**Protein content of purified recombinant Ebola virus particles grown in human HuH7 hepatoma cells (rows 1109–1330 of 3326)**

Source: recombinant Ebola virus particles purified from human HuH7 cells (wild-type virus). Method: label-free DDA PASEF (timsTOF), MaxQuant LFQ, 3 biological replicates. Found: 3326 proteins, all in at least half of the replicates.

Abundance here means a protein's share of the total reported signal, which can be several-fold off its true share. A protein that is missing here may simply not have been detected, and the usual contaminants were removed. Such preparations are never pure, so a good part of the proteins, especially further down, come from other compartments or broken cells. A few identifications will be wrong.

| rank | symbol | share (ppm) | annotated in |
| --- | --- | --- | --- |
| 1109 | SARS1 | 90 | cytoplasm and nucleus |
| 1110 | JUP | 90 | cell junction and adherens junction |
| 1111 | DDX27 | 90 | nucleus and nucleolus |
| 1112 | ASPH | 90 | endoplasmic reticulum and sarcoplasmic reticulum membrane |
| 1113 | MPZL1 | 90 | membrane |
| 1114 | SEC23A | 90 | cytoplasmic vesicle and copii-coated vesicle membrane |
| 1115 | EIF3K | 90 | nucleus and cytoplasm |
| 1116 | AP3B1 | 90 | cytoplasmic vesicle and clathrin-coated vesicle membrane |
| 1117 | CUL2 | 90 | nucleus |
| 1118 | DDX50 | 90 | nucleus and nucleolus |
| 1119 | DNAJC13 | 89 | early endosome and early endosome membrane |
| 1120 | PAFAH1B1 | 89 | cytoplasm and cytoskeleton |
| 1121 | IKBIP | 89 | endoplasmic reticulum |
| 1122 | RAB6D/RAB6C | 89 |  |
| 1123 | EGLN1 | 89 | cytoplasm and nucleus |
| 1124 | HP1BP3 | 89 | nucleus and chromosome |
| 1125 | CENPF | 89 | cytoplasm and perinuclear region |
| 1126 | L1RE1 | 89 | nucleus and nucleolus |
| 1127 | TOMM22 | 89 | mitochondrion |
| 1128 | WFS1 | 89 | endoplasmic reticulum and cytoplasmic vesicle |
| 1129 | NPEPPS | 88 | cytoplasm and cytosol |
| 1130 | SQLE | 88 | microsome membrane and endoplasmic reticulum |
| 1131 | ECPAS | 88 | endoplasmic reticulum and endosome |
| 1132 | SART3 | 88 | nucleus and nucleoplasm |
| 1133 | PRXL2A | 88 | cytoplasm and secreted |
| 1134 | DYNC1I2 | 88 | cytoplasm and cytoskeleton |
| 1135 | AGMAT | 88 | mitochondrion |
| 1136 | PUM3 | 88 | nucleus and nucleolus |
| 1137 | PSMB5 | 88 | cytoplasm and nucleus |
| 1138 | ANAPC7 | 87 | cytoplasm and cytoskeleton |
| 1139 | ACADSB | 87 | mitochondrion |
| 1140 | LARP4B | 87 | cytoplasm and cytosol |
| 1141 | ILF3 | 87 | nucleus and nucleolus |
| 1142 | UBR4 | 87 | cytoplasm and cytoskeleton |
| 1143 | LRRC47 | 87 |  |
| 1144 | ACO1 | 87 | cytoplasm and cytosol |
| 1145 | DTYMK | 87 |  |
| 1146 | DLST | 87 | mitochondrion and nucleus |
| 1147 | MAP4K4 | 87 | cytoplasm |
| 1148 | PHPT1 | 86 | cytoplasm |
| 1149 | WDR77 | 86 | nucleus and cytoplasm |
| 1150 | GNA13 | 86 | cell membrane and melanosome |
| 1151 | COX5A | 86 | mitochondrion |
| 1152 | MOGS | 86 | endoplasmic reticulum |
| 1153 | SRRT | 86 | nucleus and nucleoplasm |
| 1154 | PLXNB2 | 86 | cell membrane |
| 1155 | ZMPSTE24 | 86 | endoplasmic reticulum and nucleus |
| 1156 | GTPBP1 | 86 | cytoplasm |
| 1157 | TGM2 | 86 | cytoplasm and cytosol |
| 1158 | FKBP4 | 86 | cytoplasm and cytosol |
| 1159 | SACM1L | 85 | endoplasmic reticulum and Golgi |
| 1160 | DHX16 | 85 | nucleus and nucleoplasm |
| 1161 | VAT1 | 85 | cytoplasm and mitochondrion |
| 1162 | MAL2 | 85 | cell membrane and apical cell membrane |
| 1163 | ITPA | 85 | cytoplasm |
| 1164 | CCAR1 | 85 | cytoplasm and perinuclear region |
| 1165 | SARDH | 85 | mitochondrion |
| 1166 | STRN3 | 84 | cytoplasm and membrane |
| 1167 | ALDH9A1 | 84 | cytoplasm and cytosol |
| 1168 | YTHDF2 | 84 | cytoplasm and cytosol |
| 1169 | SEC16A | 84 | endoplasmic reticulum and Golgi |
| 1170 | EWSR1 | 84 | nucleus and cytoplasm |
| 1171 | TFAM | 84 | mitochondrion |
| 1172 | PRKAR2A | 84 | cytoplasm and cell membrane |
| 1173 | GALK1 | 84 |  |
| 1174 | SFXN1 | 84 | mitochondrion |
| 1175 | AP3M1 | 84 | Golgi and cytoplasmic vesicle membrane |
| 1176 | RPS28 | 84 | cytoplasm and cytosol |
| 1177 | GNL1 | 84 |  |
| 1178 | BCCIP | 84 | nucleus and cytoplasm |
| 1179 | PSPC1 | 84 | nucleus and nucleolus |
| 1180 | RER1 | 83 | Golgi |
| 1181 | TST | 83 | mitochondrion |
| 1182 | LETM1 | 83 | mitochondrion |
| 1183 | PES1 | 83 | nucleus and nucleolus |
| 1184 | MACF1 | 83 | cytoplasm and cytoskeleton |
| 1185 | USP14 | 83 | cytoplasm and cell membrane |
| 1186 | PRPF38A | 83 | nucleus |
| 1187 | DHX35 | 82 |  |
| 1188 | FXR2 | 82 | cytoplasm and cytoplasmic ribonucleoprotein granule |
| 1189 | TOMM40 | 82 | mitochondrion |
| 1190 | ATP6V0D1 | 82 | membrane and lysosome |
| 1191 | DECR1 | 82 | mitochondrion |
| 1192 | PDXDC1 | 82 |  |
| 1193 | BAG6 | 82 | cytoplasm and cytosol |
| 1194 | ZC3HAV1 | 81 | cytoplasm and nucleus |
| 1195 | MFGE8 | 81 | membrane and secreted |
| 1196 | JPT2 | 81 | cytoplasm and nucleus |
| 1197 | NADK2 | 81 | mitochondrion |
| 1198 | ELMOD2 | 81 |  |
| 1199 | ADSL | 81 |  |
| 1200 | GRB2 | 81 | nucleus and cytoplasm |
| 1201 | PLEC | 81 | cytoplasm and cytoskeleton |
| 1202 | VAMP8 | 81 | lysosome and early endosome membrane |
| 1203 | CALD1 | 81 | cytoplasm and cytoskeleton |
| 1204 | POLR2B | 80 | nucleus |
| 1205 | ERO1A | 80 | endoplasmic reticulum and Golgi |
| 1206 | TNPO1 | 80 | cytoplasm and nucleus |
| 1207 | TMED4 | 80 | endoplasmic reticulum |
| 1208 | VPS37A | 80 | late endosome membrane and nucleus |
| 1209 | SPTLC1 | 80 | endoplasmic reticulum |
| 1210 | PDLIM1 | 80 | cytoplasm and cytoskeleton |
| 1211 | TOP2B | 80 | nucleus and nucleolus |
| 1212 | TPM3 | 80 | cytoplasm and cytoskeleton |
| 1213 | AHSA1 | 80 | cytoplasm and cytosol |
| 1214 | EXOSC10 | 80 | cytoplasm and nucleus |
| 1215 | RBM25 | 80 | nucleus and cytoplasm |
| 1216 | UBA6 | 80 |  |
| 1217 | RBM4 | 80 | nucleus and nucleolus |
| 1218 | SLC12A2 | 80 | basolateral cell membrane |
| 1219 | CAND1 | 80 | cytoplasm and nucleus |
| 1220 | TSPAN9 | 80 | membrane |
| 1221 | CYFIP1 | 79 | cytoplasm and perinuclear region |
| 1222 | ACTL6A | 79 | nucleus |
| 1223 | PSME3 | 79 | nucleus and cytoplasm |
| 1224 | ENTPD5 | 79 | endoplasmic reticulum and secreted |
| 1225 | SMYD3 | 79 | cytoplasm and nucleus |
| 1226 | H1-10 | 79 | nucleus and chromosome |
| 1227 | TOLLIP | 79 | cytoplasm and endosome |
| 1228 | UCHL5 | 79 | cytoplasm and nucleus |
| 1229 | EZR | 79 | apical cell membrane and cell projection |
| 1230 | EIF2A | 79 |  |
| 1231 | SRP54 | 79 | nucleus and cytoplasm |
| 1232 | BRIX1 | 79 | nucleus and nucleolus |
| 1233 | ABCD3 | 78 | peroxisome |
| 1234 | ABCC2 | 78 | apical cell membrane |
| 1235 | SRP9 | 78 | cytoplasm |
| 1236 | NTPCR | 78 |  |
| 1237 | PTPRK | 78 | cell junction and adherens junction |
| 1238 | GSTM1 | 78 | cytoplasm |
| 1239 | ARID3A | 78 | nucleus and cytoplasm |
| 1240 | CTNNBL1 | 78 | nucleus and cytoplasm |
| 1241 | KIF2C | 78 | cytoplasm and cytoskeleton |
| 1242 | TFPI | 78 | secreted and microsome membrane |
| 1243 | UBAP2L | 77 | nucleus and chromosome |
| 1244 | GOLIM4 | 77 | Golgi and endosome membrane |
| 1245 | RAB34 | 77 | cytoplasm and Golgi |
| 1246 | UBA2 | 77 | cytoplasm and nucleus |
| 1247 | KPNA3 | 77 | cytoplasm and nucleus |
| 1248 | WDR70 | 77 |  |
| 1249 | CCL20 | 77 | secreted |
| 1250 | IST1 | 77 | cytoplasmic vesicle and cytoplasm |
| 1251 | EMG1 | 77 | nucleus and nucleolus |
| 1252 | GALNT2 | 76 | Golgi and secreted |
| 1253 | ATAD3A | 76 | mitochondrion |
| 1254 | SULT2A1 | 76 | cytoplasm |
| 1255 | PRPF3 | 76 | nucleus |
| 1256 | IPO7 | 76 | cytoplasm and nucleus |
| 1257 | PRDX5 | 76 | mitochondrion and cytoplasm |
| 1258 | SMC1A | 76 | nucleus and chromosome |
| 1259 | EPB41L5 | 76 | cytoplasm and cell junction |
| 1260 | GYS1 | 76 |  |
| 1261 | FLRT3 | 76 | cell membrane and presynaptic cell membrane |
| 1262 | IDE | 76 | cytoplasm and cytosol |
| 1263 | SEC24D | 76 | cytoplasmic vesicle and copii-coated vesicle membrane |
| 1264 | CEP55 | 75 | cytoplasm and cytoskeleton |
| 1265 | EMC1 | 75 | endoplasmic reticulum |
| 1266 | RAD23B | 75 | nucleus and cytoplasm |
| 1267 | PAPSS1 | 75 |  |
| 1268 | PUF60 | 75 | nucleus |
| 1269 | PAK4 | 75 | cytoplasm |
| 1270 | CHMP5 | 75 | cytoplasm and cytosol |
| 1271 | CD81 | 75 | cell membrane and basolateral cell membrane |
| 1272 | SCD | 74 | endoplasmic reticulum |
| 1273 | SEC23IP | 74 | cytoplasmic vesicle and copii-coated vesicle membrane |
| 1274 | PNN | 74 | nucleus and cell junction |
| 1275 | CTNNB1 | 74 | cytoplasm and nucleus |
| 1276 | PSEN1 | 74 | endoplasmic reticulum and Golgi |
| 1277 | STK26 | 74 | cytoplasm and Golgi |
| 1278 | THOC6 | 74 | nucleus |
| 1279 | EIF4G2 | 74 |  |
| 1280 | SMARCC1 | 74 | nucleus and cytoplasm |
| 1281 | PLCG1 | 74 | cell projection and lamellipodium |
| 1282 | XAB2 | 74 | nucleus |
| 1283 | MPST | 74 | cytoplasm and mitochondrion |
| 1284 | MCCC2 | 74 | mitochondrion |
| 1285 | PPP1CB | 74 | cytoplasm and nucleus |
| 1286 | UBR1 | 74 | cytoplasm and cytosol |
| 1287 | PLD3 | 74 | endoplasmic reticulum and lysosome |
| 1288 | CMPK1 | 74 | nucleus and cytoplasm |
| 1289 | LARP7 | 74 | nucleus and nucleoplasm |
| 1290 | PRPF31 | 74 | nucleus and cajal body |
| 1291 | ARHGAP17 | 73 | membrane and cytoplasm |
| 1292 | RPL7L1 | 73 |  |
| 1293 | IPO9 | 73 | cytoplasm and nucleus |
| 1294 | ADD3 | 73 | cytoplasm and cytoskeleton |
| 1295 | SLC30A1 | 73 | cell membrane and basolateral cell membrane |
| 1296 | USP10 | 73 | cytoplasm and nucleus |
| 1297 | TALDO1 | 73 | nucleus and cytoplasm |
| 1298 | GSR | 73 | mitochondrion and cytoplasm |
| 1299 | TPT1 | 72 | cytoplasm |
| 1300 | RFC2 | 72 | nucleus |
| 1301 | ATP6V0C | 72 | cytoplasmic vesicle and clathrin-coated vesicle membrane |
| 1302 | ORC3 | 72 | nucleus and chromosome |
| 1303 | UTP20 | 72 | nucleus and nucleolus |
| 1304 | NCKAP1 | 72 | cell membrane and cell projection |
| 1305 | RAB3GAP2 | 72 | cytoplasm and endoplasmic reticulum |
| 1306 | SUB1 | 72 | nucleus |
| 1307 | ADGRG6 | 72 | cell membrane |
| 1308 | MYO6 | 72 | Golgi and nucleus |
| 1309 | GPRC5C | 72 | cell membrane and cytoplasmic vesicle membrane |
| 1310 | TAX1BP3 | 72 | cytoplasm and nucleus |
| 1311 | KIF23 | 72 | nucleus and cytoplasm |
| 1312 | PDHA1 | 72 | mitochondrion |
| 1313 | PTPRF | 72 | membrane |
| 1314 | PPP2R5E | 71 | cytoplasm |
| 1315 | PLOD2 | 71 | rough endoplasmic reticulum membrane |
| 1316 | TP53BP2 | 71 | cytoplasm and perinuclear region |
| 1317 | MYO18A | 71 | Golgi and cytoplasm |
| 1318 | PPP1R7 | 71 | nucleus |
| 1319 | SLC26A6 | 71 | cell membrane and apical cell membrane |
| 1320 | EPHB4 | 71 | cell membrane |
| 1321 | GLDC | 71 | mitochondrion |
| 1322 | DBNL | 71 | cytoplasm and cytoskeleton |
| 1323 | RABL3 | 71 |  |
| 1324 | EXOSC6 | 71 | cytoplasm and nucleus |
| 1325 | NSFL1C | 71 | nucleus and Golgi |
| 1326 | GNAI1 | 71 | nucleus and cytoplasm |
| 1327 | UPF2 | 71 | cytoplasm and perinuclear region |
| 1328 | CKS1B | 70 |  |
| 1329 | PRKAA1 | 70 | cytoplasm and nucleus |
| 1330 | TUBG1/TUBG2 | 70 | cytoplasm and cytoskeleton |